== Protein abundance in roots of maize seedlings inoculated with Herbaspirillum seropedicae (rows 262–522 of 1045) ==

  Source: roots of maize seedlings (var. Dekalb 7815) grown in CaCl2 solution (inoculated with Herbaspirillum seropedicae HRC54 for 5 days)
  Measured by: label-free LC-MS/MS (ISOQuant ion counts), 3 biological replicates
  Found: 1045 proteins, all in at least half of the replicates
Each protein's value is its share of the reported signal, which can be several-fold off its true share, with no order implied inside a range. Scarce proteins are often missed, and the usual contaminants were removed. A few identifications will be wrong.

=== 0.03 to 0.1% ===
symbol	description
ACT1	Actin-1
adh1F	Cystathionine beta synthase domain protein1
aoc	Allene oxide cyclase1
B4G0F3	Probable bifunctional methylthioribulose-1-phosphate dehydratase/enolase-phosphatase E1
ccoaomt1	Caffeoyl-CoA 3-O-methyltransferase 1
CCP1	Cysteine proteinase 1
CGTb	Glycosyltransferase
cl2-2	Legumin-like protein
cox2	Cytochrome c oxidase subunit 2
expB7	Beta-expansin 7
FPS	Farnesyl pyrophosphate synthase
GS1-5	Glutamine synthetase root isozyme 5
HSP70	Heat shock 70 kDa protein
HSP82	Heat shock protein 82
LOC100191154	Proteasome subunit alpha type
LOC100191368	60S ribosomal protein L7-2
LOC100191453	NADH dehydrogenase [ubiquinone] iron-sulfur protein 1 mitochondrial
LOC100191806	Proteasome subunit beta type
LOC100191841	Isocitrate dehydrogenase
LOC100191848	Ras-related protein RABD2c
LOC100191912	60S ribosomal protein L13a-1
LOC100192017	D-amino-acid transaminase chloroplastic
LOC100192102	GDP-mannose 35-epimerase
LOC100192501	3-ketoacyl-CoA thiolase 2 peroxisomal
LOC100192778	60S ribosomal protein L22-2
LOC100192878	60S ribosomal protein L18-3
LOC100193140	Proteasome subunit alpha type
LOC100193258	60S ribosomal protein L27
LOC100193286	Putative fructokinase-6 chloroplastic
LOC100193477	T-complex protein 1 subunit zeta
LOC100193519	Enoyl-[acyl-carrier-protein] reductase
LOC100193672	60S ribosomal protein L33-B
LOC100194018	USP family protein
LOC100194044	40S ribosomal protein S20-1
LOC100194265	40S ribosomal protein S16-3
LOC100194289	60S ribosomal protein L32
LOC100216714	Glycosyl hydrolase family 81 protein
LOC100217011	Peroxidase
LOC100217157	Elongation initiation factor2
LOC100217184	Gamma carbonic anhydrase 1 mitochondrial
LOC100217188	Heat shock protein 4
LOC100217217	2-Cys peroxiredoxin BAS1 chloroplastic
LOC100272402	Proline--tRNA ligase cytoplasmic
LOC100272558	Alpha/beta-Hydrolases superfamily protein
LOC100272622	Ras-related protein RABG3f
LOC100272769	26S protease regulatory subunit 7 homolog A
LOC100272801	Trans-cinnamate 4-monooxygenase
LOC100272855	T-complex protein 1 subunit eta
LOC100272868	Putative cinnamyl alcohol dehydrogenase 6
LOC100272940	26S proteasome non-ATPase regulatory subunit 4-like protein
LOC100273121	Carboxypeptidase
LOC100273417	V-type proton ATPase subunit E3
LOC100273645	60S ribosomal protein L13
LOC100273676	Dihydroxy-acid dehydratase chloroplastic
LOC100274039	Early nodulin-like protein 16
LOC100274265	Dihydropyrimidine dehydrogenase (NADP(+)) chloroplastic
LOC100274292	Hydroxyproline-rich glycoprotein family protein
LOC100274318	Mitochondrial dicarboxylate/tricarboxylate transporter DTC
LOC100274472	Glutamate-oxaloacetate transaminase5
LOC100274480	Putative desiccation-related protein LEA14
LOC100274592	Isocitrate dehydrogenase
LOC100275174	Citrate synthase
LOC100279566	Subtilisin-like protease SBT1.4
LOC100279748	Phosphoenolpyruvate carboxykinase homolog2
LOC100279833	OSJNBb0026E15.9-like protein
LOC100279871	Fumarate hydratase 1 mitochondrial
LOC100279926	Shepherd-like1
LOC100280155	Phospholipase D
LOC100280324	Succinate dehydrogenase [ubiquinone] flavoprotein subunit, mitochondrial
LOC100280498	Putative TCP-1/cpn60 chaperonin family protein isoform 1
LOC100280574	V-type proton ATPase subunit H
LOC100280624	Dihydrolipoyllysine-residue succinyltransferase component of 2-oxoglutarate dehydrogenase complex
LOC100280657	60S ribosomal protein L4-1
LOC100281241	V-type proton ATPase subunit C
LOC100281701	RuBisCO large subunit-binding protein subunit alpha
LOC100282052	Peroxiredoxin-5
LOC100282124	Peroxidase
LOC100282128	Short chain alcohol dehydrogenase1
LOC100282199	Chorismate synthase
LOC100282447	Glutathione S-transferase 6
LOC100282503	L-lactate dehydrogenase
LOC100282567	Eukaryotic translation initiation factor 6
LOC100282568	Adenine phosphoribosyltransferase 1 chloroplastic
LOC100282728	NAD(P)-linked oxidoreductase superfamily protein
LOC100282835	Protein SRG1
LOC100282838	ERBB-3 BINDING PROTEIN 1
LOC100282862	40S ribosomal protein S9-2
LOC100282981	Glyceraldehyde-3-phosphate dehydrogenase
LOC100283154	Sarcosine oxidase
LOC100283201	Minor allergen Alt a 7
LOC100283365	HXXXD-type acyl-transferase family protein
LOC100283433	Cysteine protease5
LOC100283444	Aspartate--tRNA ligase 2 cytoplasmic
LOC100283445	LL-diaminopimelate aminotransferase chloroplastic
LOC100283449	Beta alanine synthase1
LOC100283650	Nucleoside diphosphate kinase
LOC100283742	Thioredoxin reductase
LOC100283889	Pyruvate dehydrogenase E1 component subunit alpha
LOC100283901	Ras-related protein RABH1b
LOC100283981	Proteasome subunit beta
LOC100284250	NDR1/HIN1-like 1
LOC100284307	Aldolase-type TIM barrel family protein
LOC100284680	Rhicadhesin receptor
LOC100284707	Elongation factor 1-alpha
LOC100284805	10-deacetylbaccatin III 10-O-acetyltransferase
LOC100285183	Subtilisin-like protease
LOC100285211	Putative UDP-arabinopyranose mutase 5
LOC100285213	Heat shock 70 kDa protein 14
LOC100285908	Opaque endosperm7
LOC100286168	Heat shock 70 kDa protein 6 chloroplastic
LOC100286357	60S ribosomal protein L27a-3
LOC100381846	Glutamate--cysteine ligase chloroplastic
LOC100382182	Pyrophosphate--fructose 6-phosphate 1-phosphotransferase subunit beta
LOC100382449	Aldehyde dehydrogenase
LOC100382493	T-complex protein 1 subunit theta
LOC100382844	Gamma carbonic anhydrase 2 mitochondrial
LOC100383847	2-oxoglutarate dehydrogenase E1 component
LOC100384793	Alanine aminotransferase9
LOC100501088	Lipase-like
LOC100501392	Inosine-5'-monophosphate dehydrogenase
LOC100502178	Fructokinase-1
LOC100502201	60S ribosomal protein L30-2
LOC103627107	Aminopeptidase
LOC103629163	Putative acetylornithine/succinylornithine aminotransferase family protein
LOC103630125	Heat shock 70 kDa protein 14
LOC103639054	40S ribosomal protein S19-3
LOC103639463	Mitochondrial outer membrane protein porin 2
LOC103640907	Alanine--tRNA ligase
LOC103641995	Extensin-like protein
LOC103642212	Harpin inducing protein
LOC103650331	Beta-glucosidase 17
LOC103650892	60S ribosomal protein L5-1 homolog a
LOC103651370	Ubiquitin-conjugating enzyme E2 36
LOC103652771	Dirigent protein
LOC103654305	Putative apyrase family protein
LOC107546759	Peroxidase
LOC107548102	Peroxidase
LOC541946	Glycine cleavage system P protein
LOC542166	4-coumarate--CoA ligase 1
LOC542177	Pyruvate kinase
LOC542185	Chaperonin 60 subunit beta 2 chloroplastic
LOC542344	Plastid phosphate/phosphoenolpyruvate translocator2
LOC542360	Nucleoredoxin1
LOC542369	Catalase
LOC542370	Catalase
LOC542519	Peptidylprolyl isomerase
LOC542525	Chitinase chem5
LOC542549	Nana plant2
LOC542631	Glutathione S-transferase GSTU6
LOC542702	Phospholipase D
LOC542725	Glycine-rich RNA-binding protein 2
MMT1	Methionine S-methyltransferase
MPAO1	Polyamine oxidase 1
NFR	NADH-cytochrome b5 reductase
opr5	12-oxo-phytodienoic acid reductase5
P19950	Small ribosomal subunit protein uS11z
PDIL2-1	Protein disulfide isomerase6
PER2	Peroxidase 2
PER42	Peroxidase
PER70	Peroxidase 70
PFP-ALPHA	Pyrophosphate--fructose 6-phosphate 1-phosphotransferase subunit alpha
PHYT II	Phytase2
TUBB7	Tubulin beta-7 chain
YPTM2	GTP-binding protein YPTM2
ZEAMMB73_Zm00001d002339	40S ribosomal protein S11
ZEAMMB73_Zm00001d002853	Putative beta-D-xylosidase 6
ZEAMMB73_Zm00001d003016	Phenylalanine ammonia-lyase
ZEAMMB73_Zm00001d003566	26S proteasome non-ATPase regulatory subunit 11-like protein
ZEAMMB73_Zm00001d003974	Phosphoenolpyruvate carboxylase family protein
ZEAMMB73_Zm00001d005090	Clathrin heavy chain 2
ZEAMMB73_Zm00001d005276	Polyadenylate-binding protein
ZEAMMB73_Zm00001d005649	Voltage-dependent anion channel protein1a
ZEAMMB73_Zm00001d006009	Fasciclin-like arabinogalactan protein 7
ZEAMMB73_Zm00001d006107	Pyruvate dehydrogenase E1 component subunit beta
ZEAMMB73_Zm00001d007161	Peroxidase
ZEAMMB73_Zm00001d007753	Eukaryotic aspartyl protease family protein
ZEAMMB73_Zm00001d008739	2-hydroxyacyl-CoA lyase
ZEAMMB73_Zm00001d008744	Transaminase/transferase
ZEAMMB73_Zm00001d009146	S-adenosylmethionine synthase
ZEAMMB73_Zm00001d009567	Fasciclin-like arabinogalactan protein 7
ZEAMMB73_Zm00001d009594	Aspartic proteinase A1
ZEAMMB73_Zm00001d009638	Ketol-acid reductoisomerase
ZEAMMB73_Zm00001d009640	Malate dehydrogenase
ZEAMMB73_Zm00001d011349	3-N-debenzoyl-2-deoxytaxol N-benzoyltransferase
ZEAMMB73_Zm00001d011741	40S ribosomal protein S24
ZEAMMB73_Zm00001d012407	Triose phosphate isomerase5
ZEAMMB73_Zm00001d012978	40S ribosomal protein S23-2
ZEAMMB73_Zm00001d013086	40S ribosomal protein S18
ZEAMMB73_Zm00001d013737	Serpin-Z1
ZEAMMB73_Zm00001d014983	Carboxypeptidase
ZEAMMB73_Zm00001d015856	Citrate synthase
ZEAMMB73_Zm00001d015956	NAD(P)-binding Rossmann-fold superfamily protein
ZEAMMB73_Zm00001d016189	Dirigent
ZEAMMB73_Zm00001d016640	TUDOR-SN protein 1
ZEAMMB73_Zm00001d017522	Tripeptidyl-peptidase 2
ZEAMMB73_Zm00001d018409	26S protease regulatory subunit 6A homolog A
ZEAMMB73_Zm00001d018633	Pyridoxal 5'-phosphate synthase-like subunit PDX1.2
ZEAMMB73_Zm00001d018694	T-complex protein 1 subunit epsilon
ZEAMMB73_Zm00001d018758	Succinate dehydrogenase1
ZEAMMB73_Zm00001d019106	Coatomer subunit gamma
ZEAMMB73_Zm00001d019221	Nitrile-specifier protein 1
ZEAMMB73_Zm00001d019283	Calreticulin
ZEAMMB73_Zm00001d019287	Protein transport protein SEC13 homolog B
ZEAMMB73_Zm00001d020669	Formate tetrahyrofolate ligase
ZEAMMB73_Zm00001d020898	Heat shock protein 90-2
ZEAMMB73_Zm00001d021050	Ribulose-phosphate 3-epimerase
ZEAMMB73_Zm00001d021893	ARM repeat superfamily protein
ZEAMMB73_Zm00001d021965	Peroxidase
ZEAMMB73_Zm00001d022277	TolB protein-related
ZEAMMB73_Zm00001d022513	Elongation factor 1-beta 2
ZEAMMB73_Zm00001d023222	Ubiquitin-activating enzyme E1 2
ZEAMMB73_Zm00001d023376	Aluminum-induced protein homolog1
ZEAMMB73_Zm00001d023749	Prolyl endopeptidase
ZEAMMB73_Zm00001d024952	Aconitate hydratase
ZEAMMB73_Zm00001d025690	Isocitrate dehydrogenase
ZEAMMB73_Zm00001d026415	Beta-D-xylosidase 4
ZEAMMB73_Zm00001d027326	Actin-related protein 4
ZEAMMB73_Zm00001d027558	Aconitate hydratase 1
ZEAMMB73_Zm00001d027896	Proteasome subunit alpha type
ZEAMMB73_Zm00001d028183	T-complex protein 1 subunit gamma
ZEAMMB73_Zm00001d028194	Putative mitochondrial-processing peptidase subunit beta mitochondrial
ZEAMMB73_Zm00001d028653	dTDP-glucose dehydratase homolog csu219
ZEAMMB73_Zm00001d030694	Thaumatin-like protein
ZEAMMB73_Zm00001d030791	Heparanase-like protein 1
ZEAMMB73_Zm00001d031556	AIR12
ZEAMMB73_Zm00001d031627	Nuclear transport factor 2A
ZEAMMB73_Zm00001d032114	D-3-phosphoglycerate dehydrogenase 2 chloroplastic
ZEAMMB73_Zm00001d032531	Membrane steroid-binding protein 1
ZEAMMB73_Zm00001d032605	Alpha-galactosidase
ZEAMMB73_Zm00001d033147	60S ribosomal protein L24-2
ZEAMMB73_Zm00001d033623	Lipoxygenase
ZEAMMB73_Zm00001d033983	Aluminum induced protein with YGL and LRDR motifs
ZEAMMB73_Zm00001d036401	Endoplasmin-like protein
ZEAMMB73_Zm00001d036442	Peptidyl-prolyl cis-trans isomerase
ZEAMMB73_Zm00001d037018	DUF538 family protein
ZEAMMB73_Zm00001d038776	Putative mitochondrial-processing peptidase subunit alpha-2 chloroplastic/mitochondrial
ZEAMMB73_Zm00001d038792	Phosphotransferase
ZEAMMB73_Zm00001d038851	Nucleosome assembly protein 1
ZEAMMB73_Zm00001d040850	Shikimate biosynthesis protein aroDE
ZEAMMB73_Zm00001d041785	Coatomer subunit delta
ZEAMMB73_Zm00001d042323	40S ribosomal protein S7
ZEAMMB73_Zm00001d042453	Aldolase1
ZEAMMB73_Zm00001d042540	Lipoxygenase
ZEAMMB73_Zm00001d044648	Alpha-L-arabinofuranosidase 1
ZEAMMB73_Zm00001d044920	NAD(P)H dehydrogenase C1
ZEAMMB73_Zm00001d045027	3-oxoacyl-[acyl-carrier-protein] synthase I chloroplastic
ZEAMMB73_Zm00001d045139	Vacuolar proton pump homolog1
ZEAMMB73_Zm00001d045577	60S ribosomal protein L9-1
ZEAMMB73_Zm00001d046352	Elongation factor 1-gamma 3
ZEAMMB73_Zm00001d048091	ATP synthase subunit gamma mitochondrial
ZEAMMB73_Zm00001d048707	Glycosyltransferase
ZEAMMB73_Zm00001d049020	O-methyltransferase ZRP4
ZEAMMB73_Zm00001d049179	O-methyltransferase ZRP4
ZEAMMB73_Zm00001d050196	Alpha/beta-Hydrolases superfamily protein
ZEAMMB73_Zm00001d050917	Glycerophosphodiester phosphodiesterase GDPDL3
ZEAMMB73_Zm00001d051211	Proteasome subunit alpha type
ZEAMMB73_Zm00001d052314	Ubiquitin-activating enzyme E1 2
ZEAMMB73_Zm00001d052689	Glycine--tRNA ligase mitochondrial 1
ZEAMMB73_Zm00001d052758	Nicalin
ZEAMMB73_Zm00001d053453	Phosphoenolpyruvate carboxylase isoform 1
ZEAMMB73_Zm00001d053576	Putative elongation factor 1-gamma 2